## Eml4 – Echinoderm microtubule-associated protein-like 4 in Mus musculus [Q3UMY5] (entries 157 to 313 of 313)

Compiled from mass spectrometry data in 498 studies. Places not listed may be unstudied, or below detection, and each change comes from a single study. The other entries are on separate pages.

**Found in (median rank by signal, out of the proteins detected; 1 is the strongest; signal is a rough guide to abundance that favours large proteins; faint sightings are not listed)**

* mammary tumor cells  no. 1600 of 2700 (1 study)
* lung tumor  no. 2200 of 5000 (2 studies, 2100 to 2200)
* cultured microglia  no. 2600 of 7000 (1 study)
* primary neurons  no. 3000 of 9200 (1 study)
* full-grown oocytes  no. 1900 of 3800 (2 studies, 1600 to 2300)
* colon  no. 1900 of 3700 (10 studies, middle half 1700 to 1900)
* paw skin  no. 2600 of 6900 (2 studies, 2500 to 2800)
* cerebral cortex  no. 2600 of 6500 (10 studies, middle half 2200 to 2800)
* hepatoma cells  no. 3000 of 8600 (1 study)
* B16 cells  no. 2400 of 5600 (1 study)
* splenic red pulp macrophages  no. 2600 of 6400 (1 study)
* liver  no. 2400 of 5400 (60 studies, middle half 2000 to 2900)
* hematopoietic progenitor cells  no. 2600 of 6600 (1 study)
* muscle stem cells  no. 2700 of 6900 (1 study)
* MEF cells  no. 2400 of 5100 (1 study)
* bone marrow neutrophils  no. 2100 of 4100 (2 studies, 1800 to 2400)
* brain  no. 2500 of 5900 (30 studies, middle half 2000 to 3200)
* cortical cultures (Mus musculus with Human alphaherpesvirus 1)  no. 2100 of 4100 (1 study)
* osteoclasts  no. 2000 of 3400 (1 study)
* cortical cultures  no. 2200 of 4200 (1 study)
* reprogrammed hepatocytes  no. 2100 of 3800 (1 study)
* bone marrow-derived dendritic cells  no. 1900 of 3200 (1 study)
* forebrain excitatory neurons  no. 2300 of 4700 (1 study)
* lung fibroblasts  no. 2800 of 7100 (1 study)
* embryonic fibroblasts  no. 2700 of 6400 (20 studies, middle half 2000 to 3200)
* kidney  no. 2600 of 5800 (14 studies, middle half 1800 to 3900)
* brain endothelial cells  no. 2400 of 4900 (4 studies, 1800 to 3300)
* striatum  no. 2800 of 6500 (5 studies, 1700 to 3600)
* astrocytes  no. 2900 of 6800 (2 studies, 2700 to 3100)
* J774A.1 cells  no. 2700 of 5900 (1 study)
* blastocyst  no. 2400 of 4400 (3 studies, 1100 to 4100)
* thalamus  no. 3400 of 8800 (1 study)
* skeletal muscle  no. 3200 of 7500 (2 studies, 3100 to 3200)
* lung neutrophils  no. 2300 of 4000 (2 studies, 2100 to 2500)
* calvaria  no. 2500 of 4600 (1 study)
* sciatic nerve  no. 3000 of 6700 (4 studies, 2300 to 3400)
* pancreatic islets  no. 3200 of 7200 (4 studies, 2800 to 3800)
* gonadal adipose tissue  no. 3000 of 6400 (1 study)
* prefrontal cortex  no. 2800 of 5600 (4 studies, 2300 to 3500)
* pancreas  no. 3200 of 7000 (3 studies, 1700 to 3700)
* heart  no. 3000 of 6200 (4 studies, 1700 to 3200)
* back skin  no. 2300 of 3600 (1 study)
* alveolar macrophages  no. 2500 of 4000 (1 study)
* hippocampus  no. 2800 of 5000 (23 studies, middle half 2200 to 3400)
* cancer-associated fibroblasts  no. 2900 of 5500 (1 study)
* epididymal white adipose tissue  no. 2700 of 4800 (3 studies, 1600 to 4200)
* KPK cells  no. 2400 of 3700 (1 study)
* bone marrow-derived macrophages  no. 3100 of 6300 (6 studies, 1500 to 3800)
* pericytes  no. 2800 of 5000 (1 study)
* frontal cortex  no. 2900 of 5400 (2 studies, 2300 to 3600)
* retina  no. 3300 of 6700 (4 studies, 1800 to 3800)
* brainstem  no. 2900 of 5000 (2 studies, 2200 to 3500)
* alveolar type 2 cells  no. 2500 of 3700 (1 study)
* Hoxb8-derived macrophages  no. 2700 of 4300 (1 study)
* mIMCD-3 cells  no. 3000 of 5100 (2 studies, 2700 to 3200)
* primary hepatocytes  no. 2900 of 4900 (2 studies, 2700 to 3200)
* nucleus accumbens  no. 3100 of 5400 (1 study)
* adipose tissue  no. 3400 of 6500 (1 study)
* late 1-cell embryo  no. 3100 of 5200 (2 studies, 3000 to 3200)
* kidney medullary cells  no. 2800 of 4200 (1 study)
* late 2-cell embryo  no. 3100 of 5200 (2 studies, 3000 to 3200)
* macrophages  no. 3200 of 5500 (2 studies, 3000 to 3400)
* dentate gyrus  no. 3000 of 4700 (1 study)
* calvarial osteoblasts  no. 3100 of 4800 (1 study)
* Pfa1 cells  no. 2800 of 4100 (1 study)
* spinal cord  no. 3200 of 5300 (2 studies, 2200 to 4200)
* brown adipose tissue  no. 3600 of 6300 (2 studies, 2600 to 4600)
* visceral adipose tissue  no. 4300 of 8700 (1 study)
* liver-recruited macrophages  no. 3200 of 4600 (1 study)
* subcutaneous white adipose tissue  no. 3700 of 6100 (3 studies, 3100 to 3900)
* diaphragm  no. 3700 of 6100 (1 study)
* hypothalamus  no. 3800 of 6300 (5 studies, 2000 to 4200)
* subcutaneous adipose tissue  no. 4500 of 8700 (1 study)
* kidney tubules  no. 3900 of 6100 (2 studies, 3700 to 4000)
* gonadal white adipocytes  no. 4600 of 7600 (1 study)
* thoracic aorta  no. 5000 of 7900 (1 study)

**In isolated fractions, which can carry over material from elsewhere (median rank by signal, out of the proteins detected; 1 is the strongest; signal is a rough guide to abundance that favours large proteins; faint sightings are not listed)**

* J774 macrophages, light membranes  no. 260 of 3100 (1 study)
* T-cell blasts, exosomes  no. 280 of 3100 (1 study)
* T-cell blasts, T-cell immunological synaptosomes  no. 430 of 3300 (1 study)
* liver, mitochondria  no. 720 of 2700 (1 study)
* small intestinal epithelial cells, cytosol  no. 1200 of 4900 (1 study)
* bone marrow neutrophils, neutrophil extracellular traps  no. 1200 of 4600 (1 study)
* stem cells, chromatin  no. 1200 of 4600 (1 study)
* bone marrow neutrophils, neutrophil extracellular traps (Mus musculus with SFTS virus)  no. 1200 of 4200 (1 study)
* pancreas, soluble fraction  no. 1200 of 4000 (1 study)
* bone marrow, cytoplasm  no. 1800 of 7300 (1 study)

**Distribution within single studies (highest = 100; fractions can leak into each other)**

* spleen 100, thymus 36, lung 5
* microglia 100, BV-2 cells 49, cultured microglia 34
* small intestine 100, large intestine 83, bone marrow 65, spleen 55, down to gonadal adipose tissue 30
* fractions of neural stem cells: cytosol 100, whole 59, nucleus 29
* fractions of 4T1 cells: 2800 g pellet 100, large extracellular vesicles 100, small extracellular vesicles 58, blebbisomes 27, down to motile vesicles 11

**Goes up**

* single pre-implantation mouse embryos | mTOR inhibitor (2 days) vs normal E4.5 | 1.8-fold (n=5)
* single pre-implantation mouse embryos | mTOR inhibitor (5 days) vs normal E4.5 | 2.6-fold (n=4)
* right ventricle of mice | Pkp2 conditional knockout vs control | 1.3-fold (n=5)
* right ventricle of adult mice | high-fat diet, L-NAME and chronic hypoxia vs standard chow diet | 1.8-fold (n=4)
* spleen of C57BL/6J mice | 4 weeks vs 1 week of age | 2-fold (n=10)

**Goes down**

* secreted proteins in concentrated culture supernatant of mouse 9091 pancreatic cancer cells | trametinib plus nintedanib (3 days) vs untreated | 2.3-fold (n=3)
* secreted proteins in concentrated culture supernatant of mouse 9091 pancreatic cancer cells | trametinib plus nintedanib (7 days) vs untreated | 3.5-fold (n=3)
* primary B cells from mouse lymph nodes, activated in culture | LPS + IL-4 stimulation vs naive | 2.3-fold (n=3)
* primary B cells from mouse lymph nodes | activated vs naive | 1.7-fold (n=3)
* CD19+ B cells sorted from lymph nodes of adult C57BL/6 mice | LPS and IL-4 (24 h) vs naive | 1.9-fold (n=3)
* B cells purified from lymph nodes of adult C57BL/6 mice | anti-CD40 + IL-4 (40 h) vs naive | 2.2-fold (n=3)
* B cells purified from lymph nodes of adult C57BL/6 mice | anti-IgM (40 h) vs naive | 1.9-fold (n=3)
* B cells purified from lymph nodes of adult C57BL/6 mice | anti-IgM + anti-CD40 (40 h) vs naive | 2.1-fold (n=3)
* B cells purified from lymph nodes of adult C57BL/6 mice | anti-IgM + anti-CD40 + IL-4 (40 h) vs naive | 2.5-fold (n=3)
* B cells purified from lymph nodes of adult C57BL/6 mice | anti-IgM + IL-4 (40 h) vs naive | 2.4-fold (n=3)
* brain of C57BL/6J mice | 4 weeks vs 1 week of age | 1.9-fold (n=9)
* C2C12 mouse myoblast cell lysates | Igf2 GGCT motif deletion vs wild type | 1.6-fold
* EpCAM+ colonic epithelial cells sorted from distal colon of C57BL/6 mice | wild-type C. rodentium-attached cells (6 dpi) vs uninfected | 1.7-fold (n=3)
* EpCAM+ colonic epithelial cells sorted from distal colon of C57BL/6 mice | CRM12 C. rodentium-attached cells (6 dpi) vs uninfected | 2-fold (n=3)
* mouse embryonic fibroblasts and early iPSC colonies during reprogramming with Yamanaka factors | CYLD-deficient vs wild-type, day 3 of reprogramming | 1.9-fold (n=3)
* mouse embryonic fibroblasts and early iPSC colonies during reprogramming with Yamanaka factors | CYLD-deficient vs wild-type, day 4 of reprogramming | 1.7-fold (n=3)
* immortalized mouse embryonic fibroblasts | Lonp1 siRNA knockdown (48 h) vs non-targeting siRNA | 1.5-fold (n=3)
* epididymal visceral white adipose tissue of mice | 8 weeks high-fat diet vs 8 weeks regular chow | 2.9-fold (n=5)
* epididymal visceral white adipose tissue of mice | 4 weeks high-fat diet then 4 weeks chow vs 8 weeks regular chow | 2.8-fold (n=5)
* hearts of adult C57BL/6J mice | Alpk3 W1538X mutant (control AAV9) vs wild type | 1.6-fold (n=5)
* neutrophils differentiated from mouse Hoxb8 cells for 4 days vs mouse Hoxb8 cell-derived progenitors, before differentiation | day 4 neutrophils vs day 0 progenitors, control cells | 4.7-fold (n=3)
* kidney of C57BL/6J mice | 4 weeks vs 1 week of age | 2.2-fold (n=10)
* Lin-negative leukemia stem cells sorted from spleens of leukemic mice | Slc6a6 (TauT) knockout vs wild type | 1.8-fold (n=5)
* liver of BALB/c nude mice | SEKI melanoma xenograft cachexia vs tumour-free controls, males | 1.4-fold (n=2)
* mouse embryonic fibroblast (MEF) cells | osmotic stress (sucrose 450 mosm/L, 24 h) vs control medium, both mock transfected | 1.8-fold (n=5)
* mouse embryonic fibroblast (MEF) cells | osmotic stress (sucrose 450 mosm/L, 24 h) vs control medium, both Bpgm knockdown | 2.2-fold (n=5)
* oocytes isolated from mouse ovaries | postnatal day 15 vs day 10 | 2.6-fold (n=6)
* subcutaneous white adipose tissue of male C57BL/6J mice | cold (5 °C) vs thermoneutral (30 °C), 3 weeks | 1.6-fold (n=5)

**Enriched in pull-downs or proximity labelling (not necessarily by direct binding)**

* immunoprecipitates from E11.5 mouse embryos | IFT140 pull-down vs GFP control pull-down, in wild-type embryos | 160-fold (n=6)
* immunoprecipitates from E11.5 mouse embryos | IFT140 pull-down vs GFP control pull-down, in Wdr35 knockout embryos | 150-fold (n=6)
* pull-downs with biotinylated peptides from sciatic nerve axoplasm of mice | R4 peptide pull-down vs N4 control peptide pull-down | quantified only in R4 peptide (n=3)

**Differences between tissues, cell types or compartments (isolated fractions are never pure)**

* extracellular vesicles from mouse 4T1 breast cancer cells | MoVes vs small EVs | 4-fold lower (n=3)
* extracellular vesicles from mouse 4T1 breast cancer cells | MoVes vs large EVs | 9-fold lower (n=3)
* Mus musculus | brain capillary fraction vs whole brain lysate | 1.9-fold lower (n=4)
* Mus musculus | GFP-positive interneurons vs GFP-negative cells, both from sham mice | 5.8-fold lower (n=6)
* Mus musculus | GFP-positive interneurons vs GFP-negative cells, both sham | 3.1-fold lower (n=6)
* Mus musculus | kidney vs brain | 1.4-fold lower (n=2)
* Mus musculus nuclear extract | kidney vs liver, ZT7 | 2.3-fold lower (n=3)
* Mus musculus | mesangial cells vs endothelial cells | 1.6-fold lower (n=5)
* mouse neural stem cells | nucleus vs whole cell input | 2-fold lower (n=4)
* mouse neural stem cells | nucleus vs cytosol | 3.5-fold lower (n=4)
* Mus musculus | pDC vs cDC1 | 1.8-fold higher (n=4)
* Mus musculus | podocytes vs endothelial cells | 1.9-fold lower (n=5)
* Mus musculus | preCFU-E vs preMegE, both wild type | 2.4-fold lower (n=3)
* Mus musculus T-cell blasts | TIS vs parental cell lysate | 2.1-fold higher (n=3)
* Mus musculus T-cell blasts | exosomes vs parental cell lysate | 6.3-fold higher (n=3)
* Mus musculus T-cell blasts | TIS vs parental cell lysate | 6.5-fold higher (n=3)
* Mus musculus | thymus vs spleen | 3.2-fold lower (n=3)

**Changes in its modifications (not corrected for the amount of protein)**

* S138 phosphorylation (Q3UMY5): mouse Ba/F3 pro-B cells expressing JAK2 | JAK2 V617F vs wild-type JAK2, both untreated | quantified only in WT untreated (n=4)
* S144 phosphorylation (Q3UMY5): mouse Ba/F3 pro-B cells expressing JAK2 | JAK2 V617F vs wild-type JAK2, both untreated | 1.7-fold higher (n=4)
* S144 phosphorylation (Q3UMY5): mouse Ba/F3 pro-B cells expressing JAK2 | ruxolitinib and EPO vs EPO alone, wild-type JAK2 | 1.7-fold higher (n=4)
* S144 phosphorylation (Q3UMY5): mouse mammary tumour cells with a conditional p38a (Mapk14) allele, SILAC-labelled cultures, phosphopeptide-enriched | p38a deletion (4-hydroxytamoxifen) vs ethanol vehicle | 1.6-fold higher (n=7)
* S144 and/or S146 phosphorylation (Q3UMY5): quiescent primary lung fibroblasts from mice, grown to confluence in culture | 32 °C vs 37 °C, both in 350 mOsm/l medium | 1.4-fold higher (n=2)
* S146 phosphorylation (Q3UMY5): mouse 3T3-L1 adipocytes differentiated in culture | dexamethasone vs untreated, both insulin-stimulated | 1.5-fold lower (n=4)
* S146 phosphorylation (Q3UMY5): mouse 3T3-L1 adipocytes differentiated in culture | TNF vs untreated, both insulin-stimulated | 1.6-fold higher (n=4)
* S146 phosphorylation (Q3UMY5): mouse Ba/F3 pro-B cells expressing JAK2 | JAK2 V617F vs wild-type JAK2, both untreated | 1.6-fold higher (n=4)
* S146 phosphorylation (Q3UMY5): mouse Ba/F3 pro-B cells expressing JAK2 | ruxolitinib and EPO vs EPO alone, wild-type JAK2 | 2.6-fold higher (n=4)
* S146 phosphorylation (Q3UMY5): liver of mice | long-acting glucagon analogue vs vehicle, chow diet | 2.2-fold lower (n=4)
* S232 phosphorylation (Q3UMY5): hippocampus of adult male C57BL/6N mice | pilocarpine-induced status epilepticus vs mock treatment, both 24 h after, diazepam given to both | 2.1-fold higher (n=4)
* S79 phosphorylation (Q3UMY5): mouse embryonic stem cells grown in SILAC medium | etoposide (0.5 µM, 4 h) vs untreated | 1.8-fold higher (n=2)
* S908 phosphorylation (Q3UMY5): quiescent primary lung fibroblasts from mice, grown to confluence in culture | 32 °C vs 37 °C, both in 350 mOsm/l medium | 1.4-fold higher (n=2)